Title: Mus musculus Rab3gap2 (Rab3 GTPase-activating protein non-catalytic subunit)

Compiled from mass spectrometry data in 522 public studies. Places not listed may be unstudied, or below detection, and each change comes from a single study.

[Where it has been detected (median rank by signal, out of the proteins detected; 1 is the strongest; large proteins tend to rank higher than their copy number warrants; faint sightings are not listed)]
late 2-cell embryo  rank 350 of 5200 (2 studies)
late 1-cell embryo  rank 390 of 5200 (2 studies, 370 to 410)
N9 microglia  rank 460 of 6300 (1 study)
MII oocytes  rank 370 of 3800 (4 studies, 350 to 380)
ML-1 cells  rank 530 of 7000 (1 study)
1-cell embryo  rank 300 of 2000 (2 studies, 290 to 300)
2-cell embryo  rank 300 of 1800 (2 studies, 270 to 340)
full-grown oocytes  rank 410 of 3200 (2 studies, 400 to 430)
4-cell embryo  rank 300 of 1700 (4 studies, 280 to 360)
thalamus  rank 700 of 8800 (1 study)
spermatogonia  rank 530 of 4600 (1 study)
metaphase II oocytes  rank 330 of 1600 (1 study)
B16-F10 cells  rank 730 of 7400 (1 study)
oocytes  rank 450 of 2800 (6 studies, 210 to 2800)
prefrontal cortex  rank 680 of 5600 (4 studies, 330 to 860)
germinal vesicle oocytes  rank 570 of 3800 (2 studies, 310 to 820)
NSC-34 cells  rank 790 of 6300 (1 study)
cortical astrocytes  rank 810 of 6500 (1 study)
8-cell embryo  rank 450 of 1900 (4 studies, 280 to 690)
B16 cells  rank 810 of 5600 (1 study)
Th17 cells  rank 850 of 6000 (1 study)
mini-oocytes  rank 860 of 6000 (1 study)
forebrain  rank 1000 of 7600 (1 study)
MIN6 cells  rank 890 of 5600 (2 studies, 860 to 920)
pancreatic islets  rank 960 of 5700 (6 studies, 720 to 1700)
LLC cells  rank 970 of 5500 (1 study)
MH22a cells  rank 1100 of 6300 (1 study)
corpus callosum  rank 1000 of 5100 (2 studies, 980 to 1100)
immortalized macrophages  rank 1100 of 4900 (1 study)
liver sinusoidal endothelial cells  rank 1300 of 6500 (1 study)
medial prefrontal cortex  rank 780 of 2400 (1 study)
BMA3.1A7 cells  rank 1200 of 5500 (1 study)
cultured hippocampal neurons  rank 1100 of 4400 (1 study)
brain  rank 1200 of 5200 (40 studies, middle half 850 to 1600)
striatum  rank 1300 of 5700 (7 studies, 440 to 2200)
oocytes and preimplantation embryos  rank 870 of 2600 (1 study)
ventral tegmental area  rank 970 of 3200 (1 study)
midbrain  rank 1200 of 5100 (1 study)
embryo  rank 1300 of 5400 (2 studies, 350 to 2300)
colon epithelium (Mus musculus with Citrobacter rodentium)  rank 1400 of 6300 (1 study)
pericytes  rank 1300 of 5000 (1 study)
liver endothelial cells  rank 1200 of 4100 (1 study)
lung fibroblasts  rank 1500 of 7100 (1 study)
hypothalamus  rank 1500 of 6200 (6 studies, 1300 to 2700)
cancer-associated fibroblasts  rank 1400 of 5500 (1 study)
colon epithelial cells  rank 1500 of 5800 (4 studies, 650 to 1900)
cerebral cortex  rank 1400 of 5000 (13 studies, middle half 720 to 1500)
glomeruli  rank 1900 of 9700 (1 study)
spleen B cells  rank 1500 of 5900 (2 studies, 1200 to 1900)
morula  rank 990 of 2400 (4 studies, 880 to 2100)
hippocampus  rank 1300 of 4400 (38 studies, middle half 1100 to 1800)
blood progenitor cells  rank 1800 of 8300 (1 study)
IMG microglial cells  rank 1800 of 7700 (2 studies, 1500 to 2100)
Th2 cells  rank 1800 of 7200 (2 studies, 1500 to 2000)
immortalized bone marrow-derived macrophages  rank 1500 of 5100 (3 studies, 1500 to 1800)
lymph node T cells  rank 1800 of 7000 (1 study)
bone marrow-derived macrophages  rank 1700 of 6100 (9 studies, middle half 1200 to 2400)
spinal cord neural stem cells  rank 1600 of 5400 (1 study)
cortex  rank 1600 of 5400 (2 studies, 1300 to 1900)
C2C12 cells  rank 1700 of 6100 (2 studies, 1300 to 2100)
testis  rank 1800 of 6600 (6 studies, 420 to 3700)
diaphragm  rank 1700 of 6100 (1 study)
preosteoclasts  rank 1700 of 5600 (1 study)
nucleus accumbens  rank 1300 of 3600 (2 studies, 1300 to 1400)
type II pneumocytes  rank 900 of 1600 (1 study)
embryo head  rank 1900 of 7400 (1 study)
submandibular gland  rank 1400 of 3900 (1 study)
subcutaneous adipose tissue  rank 1800 of 6200 (2 studies, 1400 to 2200)
tenocytes  rank 1800 of 6200 (1 study)
podocytes  rank 1700 of 5500 (2 studies, 1700 to 1800)
dorsal root ganglion  rank 2100 of 7900 (3 studies, 1300 to 2400)
Ba/F3 cells  rank 1700 of 5300 (2 studies, 1500 to 1900)
brainstem  rank 1700 of 5000 (2 studies, 1300 to 2100)
skin fibroblasts  rank 1800 of 5400 (1 study)
E0771 cells  rank 1900 of 6000 (1 study)
iKras PDAC cells  rank 1700 of 5100 (1 study)
frontal cortex  rank 1800 of 5400 (2 studies, 1300 to 2300)
J774A.1 cells  rank 1900 of 5900 (1 study)
spinal cord stem cell cultures  rank 1800 of 4900 (1 study)
cerebellum  rank 1900 of 5700 (8 studies, middle half 1800 to 2100)
sublingual gland  rank 1600 of 3900 (1 study)
MutuDC cells  rank 2000 of 6400 (1 study)
lung adenocarcinoma cells  rank 1900 of 5500 (1 study)
LM3 cells  rank 1900 of 5800 (1 study)
activated B cells  rank 2200 of 7800 (2 studies, 2200 to 2300)
B cells  rank 2000 of 6000 (3 studies, 590 to 2100)
fibroblasts  rank 2100 of 6400 (2 studies, 940 to 3200)
mast cells  rank 2100 of 6600 (1 study)
NIH-3T3 cells  rank 1900 of 5300 (6 studies, 1600 to 2100)
RAW264.7 cells  rank 1900 of 5300 (3 studies, 1500 to 1900)
reticulocytes  rank 1200 of 2000 (1 study)
gastric epithelial cells  rank 1800 of 4400 (1 study)
bEnd.3 cells  rank 2000 of 5300 (2 studies, 1500 to 2400)
cortico-hippocampal neurons  rank 1700 of 3800 (1 study)
visceral adipose tissue  rank 2200 of 6300 (2 studies, 1600 to 2700)
hepatoma cells  rank 2500 of 8600 (1 study)
kidney glomerulus  rank 2500 of 8800 (1 study)
neural retina  rank 2200 of 6200 (2 studies, 1900 to 2400)
muscle stem cells  rank 2300 of 6900 (1 study)
right ventricle  rank 2000 of 5100 (1 study)
osteoclasts  rank 1600 of 3400 (1 study)
sciatic nerve  rank 2300 of 6700 (4 studies, 1400 to 3400)
BV-2 cells  rank 2200 of 6200 (3 studies, 900 to 2600)
natural killer cells  rank 1900 of 4600 (1 study)
alveolar macrophages  rank 1800 of 4000 (1 study)
heart left ventricle  rank 1900 of 4700 (2 studies, 1200 to 2700)
lung tumor  rank 2000 of 5000 (2 studies, 1300 to 2800)
embryonic fibroblasts  rank 2300 of 6400 (20 studies, middle half 1700 to 2700)
GT1-7 cells  rank 1800 of 3700 (1 study)
AML cells  rank 2200 of 5600 (1 study)
round spermatids  rank 2100 of 5200 (1 study)
dentate gyrus  rank 2000 of 4700 (1 study)
T cells  rank 2300 of 6100 (3 studies, 2100 to 3300)
Hoxb8-derived macrophages  rank 2100 of 5100 (2 studies, 2000 to 2200)
somites  rank 2500 of 7500 (1 study)
C2C12 myotubes  rank 1800 of 3700 (4 studies, 1100 to 2200)
Pfa1 embryonic fibroblasts  rank 1300 of 1900 (1 study)
cultured microglia  rank 2500 of 7000 (1 study)
cortical neurons  rank 2200 of 5500 (6 studies, 700 to 4100)
leukemia stem cells  rank 2300 of 6100 (2 studies, 2000 to 2600)
nucleus pulposus  rank 1900 of 4300 (1 study)
forebrain excitatory neurons  rank 2100 of 4700 (1 study)
hippocampal neurons  rank 2600 of 7300 (2 studies, 1900 to 3300)
activated CD4+ T cells  rank 2100 of 4800 (1 study)
cytotoxic T cells  rank 2500 of 6600 (5 studies, 2400 to 3100)
macrophages  rank 2300 of 5500 (2 studies, 2200 to 2300)
intestinal epithelial cells  rank 2600 of 7300 (1 study)
bone marrow  rank 2400 of 6200 (3 studies, 1700 to 3400)
gonadal adipose tissue  rank 2500 of 6400 (1 study)
bone marrow inflammatory monocytes  rank 2500 of 6700 (1 study)
fetal liver HSPCs  rank 1800 of 3300 (1 study)
bone marrow neutrophils  rank 2000 of 4000 (3 studies, 1700 to 2300)
right atrium  rank 2300 of 5500 (2 studies, 1700 to 2900)
primary myoblasts  rank 2400 of 6000 (1 study)
head  rank 2400 of 5800 (1 study)
anterior presomitic mesoderm  rank 2700 of 7500 (1 study)
intestine  rank 2700 of 7600 (3 studies, 2700 to 4800)
retina  rank 2300 of 5400 (6 studies, 840 to 3300)
gonadal white adipocytes  rank 2800 of 7600 (1 study)
spleen  rank 2600 of 6600 (11 studies, middle half 2200 to 3200)
spinal cord  rank 1900 of 3400 (4 studies, 890 to 2000)
aorta  rank 2200 of 4600 (2 studies, 1600 to 2800)
cortical GFP-negative cells  rank 1900 of 3200 (1 study)
left atrium  rank 2400 of 5300 (2 studies, 1700 to 3000)
lung  rank 2600 of 6300 (13 studies, middle half 2300 to 3300)
posterior presomitic mesoderm  rank 2800 of 7400 (1 study)
distal colon  rank 2600 of 6000 (1 study)
proximal colon  rank 2600 of 5900 (1 study)
paw skin  rank 2800 of 6900 (2 studies, 2400 to 3100)
calvarial osteoblasts  rank 2300 of 4800 (1 study)
cardiomyocytes  rank 2500 of 5800 (2 studies, 1300 to 3800)
thoracic aorta  rank 3000 of 7900 (1 study)
heart  rank 2200 of 4500 (15 studies, middle half 1900 to 3100)
glomerular endothelial cells  rank 2100 of 4000 (1 study)
ileum  rank 2600 of 6100 (1 study)
subcutaneous white adipose tissue  rank 2600 of 6100 (3 studies, 1900 to 3900)
primary neurons  rank 3200 of 9200 (1 study)
CD4+ T cells  rank 2800 of 7100 (7 studies, 1700 to 4000)
colon  rank 2900 of 7500 (5 studies, 1500 to 3800)
MEF cells  rank 2400 of 5100 (1 study)
preCFU-E bone marrow progenitors  rank 2300 of 4400 (1 study)
adipose tissue  rank 2700 of 6500 (1 study)
epididymal white adipose tissue  rank 2500 of 5500 (4 studies, 820 to 3000)
spinal cord macrophages  rank 3100 of 8400 (1 study)
brown adipose tissue  rank 2500 of 5300 (6 studies, 890 to 3800)
mixed forebrain culture  rank 2000 of 3300 (1 study)
mesangial cells  rank 2000 of 3500 (1 study)
reprogrammed hepatocytes  rank 2100 of 3800 (1 study)
hepatocytes  rank 2900 of 7100 (2 studies, 1400 to 4400)
cortical thymic epithelial cells  rank 1900 of 2900 (1 study)
lymph node fibroblastic reticular cells  rank 1800 of 2800 (1 study)
pancreatic cancer cells  rank 3000 of 7100 (1 study)
lung neutrophils  rank 2200 of 4000 (2 studies, 2200 to 2300)
hippocampal CA pyramidal cell layer  rank 2200 of 3800 (1 study)
mIMCD-3 cells  rank 2500 of 5100 (2 studies, 2500 to 2600)
preMegE bone marrow progenitors  rank 2300 of 4200 (1 study)
microglia  rank 2800 of 6000 (9 studies, middle half 2200 to 3300)
gastruloids  rank 2500 of 5000 (1 study)
naive CD4+ T cells  rank 2300 of 4200 (2 studies, 2100 to 2500)
small intestine  rank 2800 of 6000 (2 studies, 2300 to 3300)
CD8+ T cells  rank 3000 of 6800 (9 studies, middle half 2300 to 3700)
olfactory bulb  rank 2200 of 3600 (3 studies, 1400 to 2500)
cardiac outflow tract  rank 2900 of 6200 (1 study)
cortical neurons (Mus musculus with West Nile virus)  rank 2500 of 4800 (1 study)
Hoxb8-derived neutrophils  rank 2300 of 3900 (1 study)
pancreatic epithelial cells  rank 2700 of 5400 (1 study)
ovary  rank 3100 of 6900 (2 studies, 2200 to 3900)
thymus  rank 3300 of 7800 (3 studies, 2100 to 3500)
γδT17 cells  rank 2900 of 6100 (1 study)
pancreas  rank 3100 of 7000 (3 studies, 410 to 3100)
hematopoietic progenitor cells  rank 3100 of 6600 (1 study)
liver  rank 2800 of 5700 (52 studies, middle half 2100 to 3400)
astrocytes  rank 3100 of 6800 (2 studies, 2100 to 4100)
Paneth cells (Mus musculus with Salmonella enterica)  rank 2600 of 4600 (1 study)
Paneth cells  rank 2600 of 4600 (1 study)
CLU177 cells  rank 2500 of 4100 (1 study)
sperm  rank 2600 of 4600 (2 studies, 2200 to 3000)
large intestine  rank 3300 of 7300 (1 study)
lineage-negative bone marrow cells  rank 2500 of 4000 (1 study)
embryonic stem cells  rank 2800 of 5100 (18 studies, middle half 2600 to 3200)
soleus muscle  rank 2800 of 5000 (3 studies, 2300 to 3000)
AML12 cells  rank 3000 of 5800 (2 studies, 2700 to 3300)
peritoneal mast cells  rank 2700 of 4700 (1 study)
marginal zone B cells  rank 2800 of 4900 (1 study)
colon (Mus musculus with Citrobacter rodentium)  rank 2800 of 4700 (1 study)
splenic marginal zone B cells  rank 2800 of 4900 (1 study)
bone marrow pro/pre-B cells  rank 2600 of 4200 (1 study)
CGR8 cells  rank 3200 of 6000 (1 study)
stomach  rank 3600 of 7700 (3 studies, 2700 to 3700)
pluripotent stem cells  rank 3400 of 7000 (1 study)
kidney  rank 3200 of 5900 (15 studies, middle half 2300 to 3700)
KPK cells  rank 2500 of 3700 (1 study)
brain endothelial cells  rank 3300 of 6400 (2 studies, 3100 to 3600)
peritoneal exudate cells  rank 2900 of 4700 (1 study)
retinal progenitor cells  rank 2900 of 4700 (1 study)
Pfa1 cells  rank 2700 of 4100 (1 study)
Hoxb8 progenitor cells  rank 2900 of 4800 (1 study)
bone marrow monocytes  rank 2900 of 4200 (1 study)
glomerulus  rank 2800 of 4200 (3 studies, 2800 to 3300)
small cell lung cancer cells  rank 3300 of 5700 (1 study)
peritoneal macrophages  rank 3700 of 6800 (1 study)
neocortex  rank 3200 of 5100 (1 study)
splenic red pulp macrophages  rank 3600 of 6400 (1 study)
left ventricle  rank 3200 of 4900 (3 studies, 2100 to 3600)
forearm bone  rank 3600 of 6400 (1 study)
femur  rank 3600 of 6200 (1 study)
blood myeloid cells  rank 3600 of 6000 (1 study)
skeletal muscle  rank 3200 of 4600 (5 studies, 1900 to 3500)
kidney tubules  rank 3700 of 6100 (2 studies, 3600 to 3700)
small intestine epithelium  rank 3300 of 4900 (1 study)
pelvis  rank 3700 of 6100 (1 study)
Hepa 1-6 cells  rank 4200 of 7800 (1 study)
hippocampal graft (Homo sapiens with Mus musculus)  rank 4700 of 7600 (1 study)

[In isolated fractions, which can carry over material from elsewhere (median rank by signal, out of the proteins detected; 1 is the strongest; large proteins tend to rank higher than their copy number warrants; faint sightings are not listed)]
cerebral cortex, synaptoneurosomes  rank 600 of 8600 (1 study)
testis, 80S ribosomes  rank 260 of 1300 (1 study)
brain endothelial cells, extracellular vesicles  rank 510 of 4900 (1 study)
brain, extracellular vesicles  rank 570 of 3700 (1 study)
primary myoblasts, cytoplasm  rank 580 of 3800 (1 study)
brain and spinal cord, myelin  rank 720 of 4400 (1 study)
gastrocnemius muscle, soluble fraction  rank 840 of 4300 (1 study)
hippocampus, cytosol  rank 1200 of 7800 (1 study)
cerebral cortex, cytosol  rank 1200 of 8200 (1 study)
embryonic fibroblasts, membranes  rank 850 of 3700 (1 study)
heart left ventricle, soluble fraction  rank 1100 of 5500 (1 study)
brain, membranes  rank 1000 of 4300 (2 studies, 890 to 1200)
striatum, synaptosomes  rank 1400 of 7800 (1 study)
J774 macrophages, light membranes  rank 900 of 3100 (1 study)
cerebral cortex, synaptosomes  rank 1300 of 6400 (2 studies, 950 to 1700)
small intestinal epithelial cells, membranes  rank 1400 of 6400 (1 study)
hippocampus, synaptosomes  rank 1500 of 6400 (2 studies, 850 to 2100)
C2C12 cells, cytoplasm  rank 2100 of 6900 (1 study)
bone marrow, membranes  rank 2500 of 8500 (1 study)

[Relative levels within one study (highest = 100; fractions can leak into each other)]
2-cell embryo 100, 4-cell embryo 93, germinal vesicle oocytes 89, 1-cell embryo 88, down to morula 12
brain 100, liver 42, kidney 40
4-cell embryo 100, late 2-cell embryo 100, late 1-cell embryo 90, MII oocytes 87, down to blastocyst 9
brain 100, liver 43, kidney 42
brain 100, small intestine 42, lung 40, gonadal adipose tissue 40, down to skeletal muscle 19
dorsal spinal cord 100, sciatic nerve 52, dorsal root ganglion 28, paw skin 22
fractions of neural stem cells: whole 100, cytosol 95, nucleus 48

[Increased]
brain of C57BL/6J mice; 4 weeks vs 1 week of age: 2.3x (n=9)
hearts of 26-day-old Bud23 fl/fl mice; Bud23 knockout (Mck-Cre) vs Cre-negative littermate control: quantified only in Bud23 knockout (n=3)
heart of young mice; cardiac-specific Cox10 knockout vs wild type: 1.7x (n=5)
NP-40 soluble fraction of left ventricles of 14-17 week old mice; Rbm20 R636Q knock-in vs wild type: 1.3x (n=6)
neutrophils differentiated from mouse Hoxb8 cells for 4 days vs mouse Hoxb8 cell-derived progenitors, before differentiation; day 4 neutrophils vs day 0 progenitors, control cells: 1.5x (n=3)
cytoplasmic fraction of livers from 3-month-old C57BL/6 mice; hepatocyte-specific Atg7 knockout vs control: 1.9x
cytoplasmic fraction of livers from 3-month-old C57BL/6 mice; hepatocyte Atg7 knockout with p62 S351A vs control: 1.9x
mouse NIH/3T3 fibroblasts; cycloheximide vs control: 1.9x (n=4)
oocytes isolated from mouse ovaries; postnatal day 5 vs day 2: 2.6x (n=6)
oocytes isolated from mouse ovaries; postnatal day 15 vs day 10: 2x (n=6)
primary hepatocytes isolated from liver of adult male C57BL/6NTac mice and 2D-cultured vs liver of adult male C57BL/6NTac mice; 24 h 2D culture of primary hepatocytes vs whole liver: 3.4x (n=8)
mouse RAW 264.7 macrophage cells; LPS (24 h) vs untreated: 2.6x (n=3)
subcutaneous white adipose tissue of adult male C57BL/6 mice; high-fat diet vs control diet: 1.6x (n=6)
subcutaneous white adipose tissue of adult male C57BL/6 mice; high-fat diet in low responders vs control diet: 1.7x (n=5)

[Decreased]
mouse oocytes and preimplantation embryos; 8-cell embryo vs 4-cell embryo: 1.6x (n=3)
CD8 T cells from spleen of mice; Ant2 knockout vs wild type: quantified only in Wild type (n=5)
oocyte-like cells (mini-oocytes) induced in culture from mouse embryonic stem cells vs fully grown oocytes collected from ovaries of mice; 4F mini-oocytes (day 21) vs in vivo fully grown oocytes: 2.7x (n=3)
oocyte-like cells (mini-oocytes) induced in culture from mouse embryonic stem cells vs fully grown oocytes collected from ovaries of mice; 8F mini-oocytes (day 21) vs in vivo fully grown oocytes: 2.7x (n=3)
mouse oocytes and pre-implantation embryos, zona pellucida removed; morula vs 8-cell embryo: 6.2x (n=2)
mouse oocytes and preimplantation embryos; morula vs 8-cell embryo: 1.7x (n=3)
superior mesenteric artery of 14-week-old mice; smooth muscle-specific LRP1 knockout vs wild type: quantified only in wild type (n=4)

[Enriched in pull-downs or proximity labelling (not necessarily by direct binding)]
streptavidin pull-downs from mouse P19 cells expressing gamma1-COP-ultraID vs streptavidin pull-downs from mouse P19 cells expressing ultraID-Ago2; gamma1-COP-ultraID pull-down vs Ago2-ultraID pull-down, mock-treated: quantified only in gamma1-COP mock (n=3)
streptavidin pull-downs from mouse P19 cells expressing gamma2-COP-ultraID vs streptavidin pull-downs from mouse P19 cells expressing ultraID-Ago2; gamma2-COP-ultraID pull-down vs Ago2-ultraID pull-down, mock-treated: quantified only in gamma2-COP mock (n=3)
Cplx4 peptide affinity purifications from detergent extracts of adult mouse retina; wild-type Cplx4 peptide pull-down vs SNARE-binding-deficient mutant Cplx4 peptide pull-down: 2.5x (n=6, technical repeats)
pull-downs with biotinylated peptides from sciatic nerve axoplasm of mice; R3 peptide pull-down vs A3 control peptide pull-down: quantified only in R3 peptide (n=3)
pull-downs with biotinylated peptides from sciatic nerve axoplasm of mice; R4 peptide pull-down vs N4 control peptide pull-down: quantified only in R4 peptide (n=3)

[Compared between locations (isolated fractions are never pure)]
Mus musculus; isolated brain endothelial cells vs full brain tissue: 3.4x lower (n=4)
Mus musculus; dorsal spinal cord vs dorsal root ganglia: 3.6x higher (n=6)
Mus musculus; kidney vs brain: 2.6x lower (n=2)
Mus musculus; kidney vs brain: 2.4x lower (n=2)
Mus musculus nuclear extract; kidney vs liver, ZT4: 1.7x lower (n=3)
heart tissue of mice; left atrium vs left ventricle: 1.5x higher (n=3)
Mus musculus; liver vs brain: 2.4x lower (n=2)
mouse neural stem cells; nucleus vs whole cell input: 1.9x lower (n=4)
mouse neural stem cells; nucleus vs cytosol: 2x lower (n=4)

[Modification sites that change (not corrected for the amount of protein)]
S42 phosphorylation (Q8BMG7): hippocampus of adult male C57BL/6N mice; pilocarpine-induced status epilepticus vs mock treatment, both 4 h after, diazepam given to both: 1.3x higher (n=4)
S448 phosphorylation (Q8BMG7): 3T3-L1 adipocytes differentiated in culture from fibroblasts; BCNU and auranofin (2 h) vs untreated, both without insulin: 1.8x higher (n=4)
S448 phosphorylation (Q8BMG7): 3T3-L1 adipocytes differentiated in culture from fibroblasts; BCNU and auranofin (2 h) vs untreated, both stimulated with insulin: 1.9x higher (n=4)
S448 phosphorylation (Q8BMG7): brain (anterior left hemisphere) of mice; P301S (PS19) tauopathy model vs wild type: 1.6x higher (n=4)
S448 phosphorylation (Q8BMG7): quiescent primary lung fibroblasts from mice, grown to confluence in culture; 32 °C vs 37 °C, both in 350 mOsm/l medium: 1.5x lower (n=2)